Zea mays Putative thioredoxin superfamily protein (ZEAMMB73_Zm00001d024835)

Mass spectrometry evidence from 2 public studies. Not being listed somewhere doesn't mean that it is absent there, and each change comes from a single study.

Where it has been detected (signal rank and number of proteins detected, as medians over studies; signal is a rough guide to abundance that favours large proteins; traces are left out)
leaf; #340 of 1700 (1 study)

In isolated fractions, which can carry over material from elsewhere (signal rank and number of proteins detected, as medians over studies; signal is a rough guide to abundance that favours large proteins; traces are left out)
leaf, depleted of abundant proteins; #380 of 2100 (1 study)

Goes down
RuBisCO-depleted leaf extracts of maize inbred B73; drought (10 days) vs well-watered, in inbred B73: 5.2× (n=3)